# 3'-Dephosphocoenzyme A

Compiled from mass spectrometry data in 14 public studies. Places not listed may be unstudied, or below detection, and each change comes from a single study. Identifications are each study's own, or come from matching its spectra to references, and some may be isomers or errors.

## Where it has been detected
  cultured cells (Escherichia coli) — 3 studies
  liver (Mus musculus) — 3 studies
  cultured cells (Edwardsiella tarda) — 1 study
  plant tissue (Glycine max) — 1 study
  RKO cells (Homo sapiens) — 1 study
  blood (Homo sapiens) — 1 study
  SNU-668 cells (Homo sapiens) — 1 study
  liver (Mesocricetus auratus) — 1 study
  brain (Mus musculus) — 1 study
  stomach (Mus musculus) — 1 study
  H9c2 cells (Rattus norvegicus) — 1 study